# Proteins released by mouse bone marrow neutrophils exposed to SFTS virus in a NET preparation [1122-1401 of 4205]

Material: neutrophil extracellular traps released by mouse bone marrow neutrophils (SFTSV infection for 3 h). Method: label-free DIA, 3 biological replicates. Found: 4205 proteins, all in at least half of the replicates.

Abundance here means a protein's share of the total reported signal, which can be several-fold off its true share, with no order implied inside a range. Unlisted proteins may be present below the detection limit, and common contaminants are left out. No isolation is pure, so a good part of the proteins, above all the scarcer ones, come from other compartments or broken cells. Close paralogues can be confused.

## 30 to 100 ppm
* Aars1
* Abcf1
* Acap1
* Acap2
* Actc1
* Actr10
* Add1
* Ahcyl1
* Aif1
* Aldh3b3/Aldh3b1
* Amdhd2
* Ampd3
* Amy1
* Anp32e
* Ap1m1
* Ap1s2
* Arap1
* Arf6
* Arl8a/Arl8b
* Arpc1a
* Ass1
* Atp5mf
* Atp6v0d1
* B4gat1
* Bax
* Bclaf1
* Bola2
* Brk1
* Bzw2
* Cad
* Canx
* Casp3
* Casp7
* Cbfb
* Ccl6
* Cdh2
* Cdk2
* Cdkn1b
* Cfl2
* Chmp2a
* Clint1
* Cnpy2
* Col11a1
* Col4a1
* Cops2
* Cops8
* Copz1
* Cpq
* Crlf3
* Cstb
* Ctsa
* Ctsc
* Ctse
* Cul1
* Cxcl2
* Dbn1
* Ddx1
* Ddx23
* Dnm1l
* Dnpep
* Dock8
* Dpy30
* Dtd1
* Dut
* Eif4g1
* Eif5
* Elob
* Eml4
* Erp44
* Esyt1
* Fabp4
* Faf1
* Fam3c
* Fgb
* Fgg
* Fgr
* Fkbp3
* Fkbp5
* Flii
* Flot1
* Flrt3
* Fnbp1
* Galk1
* Galm
* Galns
* Galnt2
* Gclm
* Gmds
* Gnpda2
* Gns
* Gosr2
* Gp1bb
* Gpc1
* Gphn
* Grhpr
* Gsdme
* H2ac20/Hist2h2aa1
* Hagh
* Hgs
* Hk1
* Hnrnph2
* Hspa13
* Hspa4l
* Hspb1
* Huwe1
* Hyou1
* Ifi47
* Ikzf1
* Il1b
* Impdh2
* Inpp5d
* Ipcef1
* Isoc1
* Itga3
* Itgb3
* Jup
* Kcnab2
* Kif13b
* Lama4
* Lamp2
* Lbp
* Limd2
* Lrrc47
* Lrrfip2
* Lyn
* M6pr
* Map3k3
* Map4
* Marcks
* Mat2b
* Mbnl2/Mbnl1
* Mcm2
* Mcm4
* Mcts1
* Mlec
* Mmp3
* Mob3a
* Mrpl12
* Mst1
* Mtco2
* Mvk
* Myl1
* Naa15
* Nans
* Nap1l4
* Naxe
* Ncam1
* Ncbp1
* Nck1
* Nhlrc2
* Niban2
* Nptx1
* Nqo2
* Nsf
* Nudt5
* Numb
* Oga
* Otulin
* Pacs1
* Parp1
* Pcnp
* Pdcl3
* Pde4dip
* Pdha1
* Pepd
* Pfdn5
* Pfkfb3
* Pfkl
* Phf5a
* Phospho1
* Picalm
* Pin4
* Pkn1
* Plcb2
* Pld3
* Plod3
* Plscr1
* Ppm1g
* Ppme1
* Ppp1r3d
* Ppp6r3
* Prkar1a
* Prkca/Prkcb
* Prpf8
* Prps2
* Psat1
* Psmd4
* Psmd9
* Psme3
* Pspc1
* Ptpn18
* Ptpre
* Pwp1
* Rab32
* Rab3d
* Rab44
* Rad21
* Rap1b
* Rbbp7
* Rbm14
* Rbm39
* Rcc1
* Rcn3
* Rgs14
* Rgs19
* RO60
* Rpl13a
* Rpl21
* Rpl32
* Rpl9
* Rps23
* Rps26
* Rps27
* Rtcb
* Sae1
* Safb
* Samsn1
* Sec31a
* Sephs2
* Serpinh1
* Setd7
* Sf3a1
* Sf3a3
* Sgta
* Sipa1
* Slc25a5
* Slc2a1
* Slc35e1
* Smap2
* Smc3
* Snrnp40
* Snu13
* Snx12
* Snx2
* Snx27
* Snx3
* Snx6
* Sp100
* Sqor
* Srp9
* Srrm2
* Srrt
* Srsf11
* Srsf9
* Ssb
* Ssu72
* Stfa1
* Stk3/Stk4
* Stk38
* Stom
* Sugt1
* Tf
* Thop1
* Thumpd1
* Tiprl
* Tmed9
* Tmpo
* Tnpo3
* Tpd52
* Traf2
* Tubb6/Tubb3
* Txndc12
* Uba2
* Uba7
* Ubr4
* Ubxn7
* Uchl5
* Ufd1
* Upp1
* Usp39
* Usp7
* Usp9x
* Vamp8
* Vegfa
* Vps16
* Vps4b
* Vwa5a
* Wars1
* Xpo7
* Yars1